Proteins in the culture supernatant of an Aeromonas jandaei DSM 7311 tssB deletion mutant

Aeromonas jandaei DSM 7311 lacking tssB, which encodes a sheath component of the type VI secretion system (T6SS), was grown in LB at 30 °C for three hours. Proteins in the filtered culture medium were precipitated and identified by mass spectrometry. Without TssB the contractile sheath cannot form, so this strain secretes nothing through the T6SS, but its other export routes remain intact.

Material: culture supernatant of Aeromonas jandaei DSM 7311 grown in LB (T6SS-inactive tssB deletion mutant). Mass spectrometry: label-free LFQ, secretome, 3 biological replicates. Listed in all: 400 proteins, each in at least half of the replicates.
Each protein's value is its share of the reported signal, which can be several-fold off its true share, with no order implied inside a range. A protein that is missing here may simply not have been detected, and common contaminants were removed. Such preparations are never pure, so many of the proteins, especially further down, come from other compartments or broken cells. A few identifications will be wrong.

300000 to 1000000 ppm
gene or accession	protein name
NKHBJL_06480	Hemolysin Asa1

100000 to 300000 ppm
id	description
NKHBJL_01480	fimbrial protein

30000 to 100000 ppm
id	name
NKHBJL_06745	DUF3103 domain-containing protein
NKHBJL_07055	N-acetylglucosamine-binding protein GbpA
NKHBJL_07565	purine-nucleoside phosphorylase
NKHBJL_19265	AopD protein

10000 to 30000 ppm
id	protein name
NKHBJL_04470	Chitinase ChiA
NKHBJL_17990	Endonuclease
NKHBJL_19270	Secretion system effector C (SseC) like family
NKHBJL_19280	V antigen (LcrV) protein
NKHBJL_21080	chitinase
NKHBJL_21545	hypothetical protein

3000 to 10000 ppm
id	protein
NKHBJL_01455	fimbrial protein
NKHBJL_01460	Fimbrial protein
NKHBJL_04545	Lipase
NKHBJL_11910	Cold shock protein, CspA family
NKHBJL_12305	porin
NKHBJL_12840	glycine cleavage system aminomethyltransferase GcvT
NKHBJL_12890	hypothetical protein
NKHBJL_14445	carbohydrate-binding protein
NKHBJL_14575	alpha-amylase
NKHBJL_19180	PNPLA domain-containing protein
NKHBJL_19215	type III secretion system needle filament subunit SctF
NKHBJL_19370	hypothetical protein
NKHBJL_21045	Nuclease
NKHBJL_21205	Endonuclease/exonuclease/phosphatase family protein

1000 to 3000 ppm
gene or accession	name
NKHBJL_00930	transporter
NKHBJL_01040	Phosphatidylcholine-sterol acyltransferase
NKHBJL_01045	GDSL-like Lipase/Acylhydrolase
NKHBJL_01485	Fimbrial protein
NKHBJL_03065	50S ribosomal protein L15
NKHBJL_03670	hypothetical protein
NKHBJL_03695	BMP family ABC transporter substrate-binding protein
NKHBJL_04190	amino acid ABC transporter substrate-binding protein
NKHBJL_04465	VCBS repeat-containing protein
NKHBJL_04920	Thiol:disulfide interchange protein
NKHBJL_05630	50S ribosomal protein L7/L12
NKHBJL_05690	elongation factor G
NKHBJL_05695	elongation factor Tu
NKHBJL_06100	C4-dicarboxylate ABC transporter substrate-binding protein
NKHBJL_06430	hypothetical protein
NKHBJL_07330	malate dehydrogenase
NKHBJL_07625	30S ribosomal protein S6
NKHBJL_07800	Cytochrome b562
NKHBJL_07865	chaperonin GroEL
NKHBJL_12895	peptidase S8
NKHBJL_13120	hypothetical protein
NKHBJL_13950	retention module-containing protein
NKHBJL_17270	hypothetical protein
NKHBJL_17860	oligopeptide ABC transporter substrate-binding protein OppA
NKHBJL_17920	Alkyl hydroperoxide reductase subunit AhpC (peroxiredoxin)
NKHBJL_18055	spermidine dehydrogenase
NKHBJL_18145	azurin
NKHBJL_19205	YopR family T3SS polymerization control protein
NKHBJL_19255	ExsE protein
NKHBJL_19320	type III secretion system gatekeeper subunit SctW
NKHBJL_19335	Type III secretion system needle length determinant
NKHBJL_21260	bifunctional UDP-sugar hydrolase/5-nucleotidase UshA
NKHBJL_21540	choice-of-anchor K domain-containing protein
NKHBJL_21740	class II fructose-bisphosphate aldolase

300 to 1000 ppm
gene or accession	protein
NKHBJL_00180	LysM domain-containing protein
NKHBJL_00305	phosphopyruvate hydratase
NKHBJL_00520	inorganic diphosphatase
NKHBJL_00630	type I glyceraldehyde-3-phosphate dehydrogenase
NKHBJL_00925	TIGR04219 family outer membrane beta-barrel protein
NKHBJL_01475	hypothetical protein
NKHBJL_01490	hypothetical protein
NKHBJL_01975	bifunctional aconitate hydratase 2/2-methylisocitrate dehydratase
NKHBJL_02000	pyruvate dehydrogenase (acetyl-transferring), homodimeric type
NKHBJL_02020	carboxylating nicotinate-nucleotide diphosphorylase
NKHBJL_02225	lateral flagellar hook-associated protein LfgK
NKHBJL_02560	phospholipid-binding protein MlaC
NKHBJL_03030	50S ribosomal protein L17
NKHBJL_03035	DNA-directed RNA polymerase subunit alpha
NKHBJL_03050	30S ribosomal protein S13
NKHBJL_03070	50S ribosomal protein L30
NKHBJL_03075	30S ribosomal protein S5
NKHBJL_03085	50S ribosomal protein L6
NKHBJL_03140	30S ribosomal protein S19
NKHBJL_03145	50S ribosomal protein L2
NKHBJL_03230	protein-export chaperone SecB
NKHBJL_03355	50S ribosomal protein L31
NKHBJL_03445	spermidine/putrescine ABC transporter substrate-binding protein PotF
NKHBJL_03535	galactose/glucose ABC transporter substrate-binding protein MglB
NKHBJL_03675	bifunctional 2,3-cyclic-nucleotide 2-phosphodiesterase/3-nucleotidase
NKHBJL_04275	F0F1 ATP synthase subunit alpha
NKHBJL_04510	thioredoxin TrxA
NKHBJL_04585	leucine ABC transporter subunit substrate-binding protein LivK
NKHBJL_05190	cytochrome c4
NKHBJL_05525	trimethylamine-N-oxide reductase TorA
NKHBJL_05615	50S ribosomal protein L11
NKHBJL_05620	50S ribosomal protein L1
NKHBJL_05625	50S ribosomal protein L10
NKHBJL_05685	30S ribosomal protein S7
NKHBJL_05890	glycerol-3-phosphate 1-O-acyltransferase PlsB
NKHBJL_06615	phosphoenolpyruvate carboxykinase (ATP)
NKHBJL_06680	hypothetical protein
NKHBJL_07050	glutamine ABC transporter substrate-binding protein
NKHBJL_07315	arginine ABC transporter substrate-binding protein
NKHBJL_07365	30S ribosomal protein S16
NKHBJL_07605	DNA-binding protein HU-alpha
NKHBJL_07630	30S ribosomal protein S18
NKHBJL_07635	50S ribosomal protein L9
NKHBJL_07740	hemagglutinin
NKHBJL_07790	bifunctional phosphoribosylaminoimidazolecarboxamide formyltransferase/IMP cyclohydrolase
NKHBJL_07860	Co-chaperonin GroES
NKHBJL_08415	phage major tail tube protein
NKHBJL_08420	Tail sheath protein
NKHBJL_08505	phage major capsid protein, P2 family
NKHBJL_08720	cold-shock protein
NKHBJL_08860	L,D-transpeptidase
NKHBJL_08995	Serine hydroxymethyltransferase
NKHBJL_09000	hypothetical protein
NKHBJL_09070	nickel/dipeptide/oligopeptide ABC transporter substrate-binding protein
NKHBJL_09510	peptidylprolyl isomerase
NKHBJL_09655	Maltoporin
NKHBJL_09700	translation elongation factor Ts
NKHBJL_09710	ribosome recycling factor
NKHBJL_09740	Chaperone protein Skp
NKHBJL_10595	peptidase M28
NKHBJL_10870	hypothetical protein
NKHBJL_11360	molecular chaperone DnaK
NKHBJL_11930	Peptide ABC transporter substrate-binding protein
NKHBJL_11985	Peptide ABC transporter substrate-binding protein
NKHBJL_12145	isocitrate lyase
NKHBJL_12920	maltose/maltodextrin ABC transporter substrate-binding protein MalE
NKHBJL_13005	nickel transporter
NKHBJL_13030	4-hydroxyphenylpyruvate dioxygenase
NKHBJL_13805	citrate synthase
NKHBJL_13845	ADP-forming succinate--CoA ligase subunit beta
NKHBJL_13850	succinate--CoA ligase subunit alpha
NKHBJL_14215	beta-ketoacyl-ACP synthase I
NKHBJL_14670	ribose ABC transporter substrate-binding protein RbsB
NKHBJL_15110	acyl carrier protein
NKHBJL_15980	nickel ABC transporter substrate-binding protein
NKHBJL_16195	trigger factor
NKHBJL_16415	hypothetical protein
NKHBJL_16490	outer membrane lipoprotein chaperone LolA
NKHBJL_16705	30S ribosomal protein S1
NKHBJL_16800	RNA-binding protein
NKHBJL_16990	nucleoside-diphosphate kinase
NKHBJL_17280	peptidylprolyl isomerase
NKHBJL_17305	tricarboxylic transporter
NKHBJL_17510	glycerophosphodiester phosphodiesterase
NKHBJL_17955	NADP-dependent isocitrate dehydrogenase
NKHBJL_18355	Major outer membrane lipoprotein Lpp
NKHBJL_19200	Preprotein translocase I
NKHBJL_19305	type III secretion system protein AscX
NKHBJL_20660	elongation factor P
NKHBJL_21040	chitinase
NKHBJL_21085	Peptidase M66 domain-containing protein
NKHBJL_21090	Glycoside hydrolase
NKHBJL_21140	hypothetical protein
NKHBJL_21150	hemolysin co-regulated protein
NKHBJL_21535	hypothetical protein
NKHBJL_21665	transcriptional regulator
NKHBJL_21745	Phosphoglycerate kinase

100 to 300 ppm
id	description
NKHBJL_00060	ribonuclease
NKHBJL_00310	CTP synthase (glutamine hydrolyzing)
NKHBJL_00535	putative transcriptional regulator YtfJ
NKHBJL_01465	fimbrial chaperone protein
NKHBJL_01765	carbon storage regulator CsrA
NKHBJL_01785	recombinase RecA
NKHBJL_01990	dihydrolipoyl dehydrogenase
NKHBJL_01995	pyruvate dehydrogenase complex dihydrolipoyllysine-residue acetyltransferase
NKHBJL_02420	30S ribosomal protein S9
NKHBJL_02910	OMP-b-brl domain-containing protein
NKHBJL_02965	hypothetical protein
NKHBJL_03040	30S ribosomal protein S4
NKHBJL_03080	50S ribosomal protein L18
NKHBJL_03100	50S ribosomal protein L5
NKHBJL_03105	50S ribosomal protein L24
NKHBJL_03110	50S ribosomal protein L14
NKHBJL_03130	30S ribosomal protein S3
NKHBJL_03155	50S ribosomal protein L4
NKHBJL_03160	50S ribosomal protein L3
NKHBJL_03165	30S ribosomal protein S10
NKHBJL_03240	2,3-bisphosphoglycerate-independent phosphoglycerate mutase
NKHBJL_03440	Putrescine-binding periplasmic protein
NKHBJL_03590	arginine--tRNA ligase
NKHBJL_03800	glycine C-acetyltransferase
NKHBJL_03810	Cytochrome c domain-containing protein
NKHBJL_04620	Glycine--tRNA ligase beta subunit
NKHBJL_04675	acetyl-CoA C-acyltransferase FadA
NKHBJL_05100	glutamate--ammonia ligase
NKHBJL_05105	translational GTPase TypA
NKHBJL_05235	arginine deiminase
NKHBJL_05245	ornithine carbamoyltransferase
NKHBJL_05425	ATP-dependent chaperone ClpB
NKHBJL_05490	protein-methionine-sulfoxide reductase catalytic subunit MsrP
NKHBJL_05500	PepSY domain-containing protein
NKHBJL_05640	DNA-directed RNA polymerase subunit beta
NKHBJL_05660	Endoribonuclease L-PSP
NKHBJL_06075	DUF406 domain-containing protein
NKHBJL_06105	oligopeptidase B
NKHBJL_06470	DUF5666 domain-containing protein
NKHBJL_06655	glycerol dehydrogenase
NKHBJL_06670	dihydroxyacetone kinase subunit DhaK
NKHBJL_07140	thiol peroxidase
NKHBJL_07160	endonuclease
NKHBJL_07210	glutathione peroxidase
NKHBJL_07285	iron ABC transporter substrate-binding protein
NKHBJL_07380	50S ribosomal protein L19
NKHBJL_07435	30S ribosomal protein S20
NKHBJL_07515	nitrogen regulatory protein P-II
NKHBJL_07525	S-ribosylhomocysteine lyase
NKHBJL_07830	30S ribosomal protein S21
NKHBJL_07845	aspartate ammonia-lyase
NKHBJL_08105	Phosphate acetyltransferase
NKHBJL_08110	acetate kinase
NKHBJL_08145	phosphoribosylaminoimidazolesuccinocarboxamide synthase
NKHBJL_08305	50S ribosomal protein L21
NKHBJL_08355	peptidylprolyl isomerase SurA
NKHBJL_08380	cytosol nonspecific dipeptidase
NKHBJL_08470	peptidoglycan-binding protein
NKHBJL_08485	conjugal transfer protein TraR
NKHBJL_08510	Capsid protein
NKHBJL_08935	acetate--CoA ligase
NKHBJL_09040	transcription antitermination factor NusB
NKHBJL_09110	transcription elongation factor GreA
NKHBJL_09175	transcription termination/antitermination protein NusA
NKHBJL_09200	polyribonucleotide nucleotidyltransferase
NKHBJL_09540	hypothetical protein
NKHBJL_09785	transaldolase
NKHBJL_09830	hypothetical protein
NKHBJL_09885	transketolase
NKHBJL_09890	Transketolase
NKHBJL_10000	Putative exported protein
NKHBJL_10440	peptidylprolyl isomerase
NKHBJL_10445	DUF2845 domain-containing protein
NKHBJL_10530	OmpA-like domain-containing protein
NKHBJL_10790	cysteine synthase A
NKHBJL_10795	HPr family phosphocarrier protein
NKHBJL_10810	PTS glucose transporter subunit IIA
NKHBJL_11070	GATase-3 domain-containing protein
NKHBJL_11320	transcriptional regulator
NKHBJL_11635	GrxA family glutaredoxin
NKHBJL_11835	Cold-shock protein
NKHBJL_11980	peptide ABC transporter substrate-binding protein
NKHBJL_12295	DUF2057 domain-containing protein
NKHBJL_13035	homogentisate 1,2-dioxygenase
NKHBJL_13040	fumarylacetoacetate hydrolase family protein
NKHBJL_13125	Molybdopterin-binding oxidoreductase
NKHBJL_13150	Erythronate-4-phosphate dehydrogenase
NKHBJL_13695	Formate acetyltransferase 1
NKHBJL_13840	2-oxoglutarate dehydrogenase complex dihydrolipoyllysine-residue succinyltransferase
NKHBJL_14610	50S ribosomal protein L20
NKHBJL_14700	spermidine/putrescine ABC transporter substrate-binding protein PotD
NKHBJL_14800	carboxy terminal-processing peptidase
NKHBJL_14830	hypothetical protein
NKHBJL_15025	bifunctional 2-methylcitrate dehydratase/aconitate hydratase
NKHBJL_15115	short chain dehydrogenase/reductase family oxidoreductase
NKHBJL_15125	ACP S-malonyltransferase
NKHBJL_15140	50S ribosomal protein L32
NKHBJL_15510	triose-phosphate isomerase
NKHBJL_15580	PrkA family serine protein kinase
NKHBJL_15645	long-chain fatty acid transporter
NKHBJL_15670	50S ribosomal protein L25
NKHBJL_15805	Tryptophanase
NKHBJL_16235	class 1 fructose-bisphosphatase
NKHBJL_16285	glutamine-hydrolyzing GMP synthase
NKHBJL_16460	adenylate kinase
NKHBJL_16480	serine--tRNA ligase
NKHBJL_16510	alanine dehydrogenase
NKHBJL_16525	Glycine zipper 2TM domain-containing protein
NKHBJL_17025	Fe-S cluster assembly scaffold IscU
NKHBJL_17030	IscS subfamily cysteine desulfurase
NKHBJL_17535	glycerol kinase GlpK
NKHBJL_18225	ABC transporter substrate-binding protein
NKHBJL_18340	peptidase P60
NKHBJL_18635	Periplasmic nitrate reductase
NKHBJL_19285	hypothetical protein
NKHBJL_19560	superoxide dismutase
NKHBJL_19805	amino acid ABC transporter substrate-binding protein
NKHBJL_19905	tungsten ABC transporter substrate-binding protein
NKHBJL_20035	N-succinylarginine dihydrolase
NKHBJL_20085	DUF1090 domain-containing protein
NKHBJL_20140	adenylosuccinate synthetase
NKHBJL_20380	DUF1338 domain-containing protein
NKHBJL_20395	aspartate aminotransferase family protein
NKHBJL_21190	Hemin ABC transporter substrate-binding protein

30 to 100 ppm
gene or accession	description
NKHBJL_00095	CphA family subclass B2 metallo-beta-lactamase
NKHBJL_00470	RNA polymerase-binding protein DksA
NKHBJL_00785	Tol-Pal system beta propeller repeat protein TolB
NKHBJL_00915	proline--tRNA ligase
NKHBJL_01035	porin OmpA
NKHBJL_01635	PTS system regulator TmaR
NKHBJL_01690	alpha,alpha-phosphotrehalase
NKHBJL_01890	argininosuccinate synthase
NKHBJL_02075	cell division protein FtsZ
NKHBJL_02280	flagellar biosynthesis anti-sigma factor FlgM
NKHBJL_02400	stringent starvation protein A
NKHBJL_02425	50S ribosomal protein L13
NKHBJL_02740	leucyl aminopeptidase
NKHBJL_02750	valine--tRNA ligase
NKHBJL_02805	lipase
NKHBJL_03090	30S ribosomal protein S8
NKHBJL_03095	30S ribosomal protein S14
NKHBJL_03115	30S ribosomal protein S17
NKHBJL_03125	50S ribosomal protein L16
NKHBJL_03605	HslU--HslV peptidase ATPase subunit
NKHBJL_03790	ADP-glyceromanno-heptose 6-epimerase
NKHBJL_04475	oligopeptidase A
NKHBJL_04515	transcription termination factor Rho
NKHBJL_05280	phosphatidylserine decarboxylase
NKHBJL_05610	transcription termination/antitermination protein NusG
NKHBJL_05645	DNA-directed RNA polymerase subunit
NKHBJL_05650	DNA-directed RNA polymerase subunit beta
NKHBJL_05750	ketol-acid reductoisomerase
NKHBJL_05785	50S ribosomal protein L28
NKHBJL_06900	4-hydroxy-tetrahydrodipicolinate synthase
NKHBJL_06990	ABC-type sulfate transport system, periplasmic component
NKHBJL_07225	DUF4426 domain-containing protein
NKHBJL_07455	Isoleucine--tRNA ligase
NKHBJL_07645	hypothetical protein
NKHBJL_07795	phosphoribosylamine--glycine ligase
NKHBJL_08100	Phosphate acetyltransferase
NKHBJL_08735	glutamate--tRNA ligase
NKHBJL_08920	acetyl-CoA carboxylase biotin carboxylase subunit
NKHBJL_08980	TMAO reductase system periplasmic protein TorT
NKHBJL_09035	6,7-dimethyl-8-ribityllumazine synthase
NKHBJL_09520	Outer membrane protein
NKHBJL_09590	nucleotide 5-monophosphate nucleosidase PpnN
NKHBJL_09695	30S ribosomal protein S2
NKHBJL_09735	outer membrane protein assembly factor BamA
NKHBJL_09880	methionine adenosyltransferase
NKHBJL_10250	transcriptional regulator
NKHBJL_10525	porin OmpA
NKHBJL_10825	pyruvate kinase PykF
NKHBJL_10940	Chorismate lyase
NKHBJL_11235	YcgJ family protein
NKHBJL_11440	uridine phosphorylase
NKHBJL_11550	asparagine--tRNA ligase
NKHBJL_11715	glutamine--tRNA ligase
NKHBJL_11895	pyruvate dehydrogenase (acetyl-transferring) E1 component subunit alpha
NKHBJL_12125	Phosphoribosylformylglycinamidine cyclo-ligase
NKHBJL_12130	uracil phosphoribosyltransferase
NKHBJL_12150	malate synthase A
NKHBJL_12845	glycine cleavage system protein GcvH
NKHBJL_12850	aminomethyl-transferring glycine dehydrogenase
NKHBJL_12965	peptidase M48
NKHBJL_13495	molecular chaperone HtpG
NKHBJL_13560	4a-hydroxytetrahydrobiopterin dehydratase
NKHBJL_13690	Formate acetyltransferase
NKHBJL_13835	2-oxoglutarate dehydrogenase E1 component
NKHBJL_14570	DNA topoisomerase (ATP-hydrolyzing) subunit A
NKHBJL_14620	phenylalanine--tRNA ligase subunit alpha
NKHBJL_15005	hypothetical protein
NKHBJL_15030	2-methylcitrate synthase
NKHBJL_15035	methylisocitrate lyase
NKHBJL_15515	6-phosphofructokinase
NKHBJL_16190	ATP-dependent Clp endopeptidase proteolytic subunit ClpP
NKHBJL_16505	leucine-responsive transcriptional regulator Lrp
NKHBJL_16515	thioredoxin-disulfide reductase
NKHBJL_16650	transcriptional regulator
NKHBJL_16820	amino acid ABC transporter substrate-binding protein
NKHBJL_16930	phosphoribosylformylglycinamidine synthase
NKHBJL_17105	alkyl hydroperoxide reductase subunit C
NKHBJL_17795	3-deoxy-7-phosphoheptulonate synthase
NKHBJL_18130	DUF465 domain-containing protein
NKHBJL_18385	DUF1439 domain-containing protein
NKHBJL_18420	Enoyl-[acyl-carrier-protein] reductase
NKHBJL_18495	biosynthetic arginine decarboxylase
NKHBJL_18590	molybdate ABC transporter substrate-binding protein
NKHBJL_18620	periplasmic nitrate reductase electron transfer subunit
NKHBJL_18855	DUF4043 domain-containing protein
NKHBJL_19770	pyruvate kinase
NKHBJL_20230	ribose-phosphate pyrophosphokinase
NKHBJL_20245	redox-regulated ATPase YchF
NKHBJL_20270	Putative spermidine/putrescine transport system substrate-binding protein
NKHBJL_20385	succinylglutamate-semialdehyde dehydrogenase
NKHBJL_20410	tryptophan--tRNA ligase
NKHBJL_20645	ATP-dependent Zn protease
NKHBJL_20820	leucine--tRNA ligase
NKHBJL_20930	lysine--tRNA ligase
NKHBJL_21030	Acyl-CoA thioesterase
NKHBJL_21300	peptidylprolyl isomerase

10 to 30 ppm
gene or accession	name
NKHBJL_00390	hypoxanthine phosphoribosyltransferase
NKHBJL_02575	UDP-N-acetylglucosamine 1-carboxyvinyltransferase
NKHBJL_03600	ATP-dependent protease subunit HslV
NKHBJL_04285	F0F1 ATP synthase subunit beta
NKHBJL_05130	peptide deformylase
NKHBJL_07560	phosphopentomutase
NKHBJL_08750	energy-dependent translational throttle protein EttA
NKHBJL_09030	bifunctional 3,4-dihydroxy-2-butanone-4-phosphate synthase/GTP cyclohydrolase II
NKHBJL_09180	translation initiation factor IF-2
NKHBJL_09705	UMP kinase
NKHBJL_11755	phosphoglucomutase (alpha-D-glucose-1,6-bisphosphate-dependent)
NKHBJL_12780	inositol-1-monophosphatase
NKHBJL_12975	arsenate reductase (glutaredoxin)
NKHBJL_13310	hypothetical protein
NKHBJL_16075	acyl-CoA dehydrogenase
NKHBJL_17140	Outer membrane protein TolC
NKHBJL_17750	carbamoyl-phosphate synthase large subunit
NKHBJL_17870	bifunctional acetaldehyde-CoA/alcohol dehydrogenase
NKHBJL_19485	Putative sugar kinase YegV
NKHBJL_21125	LprI domain-containing protein
NKHBJL_21225	dipeptidase PepE

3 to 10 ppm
id	name
NKHBJL_17335	DUF2235 domain-containing protein

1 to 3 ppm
gene or accession	description
NKHBJL_21145	type VI secretion system tip protein VgrG

The hemolysin Asa1 and fimbrial proteins dominate; the type III secretion translocator and tip proteins AopD, the SseC-like protein and the LcrV-like V antigen are also abundant. Secreted hydrolases such as chitinases, nucleases and a lipase, as well as the chitin-binding protein GbpA, are also prominent. Cytoplasmic proteins like elongation factor Tu, GroEL and ribosomal L7/L12 appear at low levels, most likely released by cell lysis.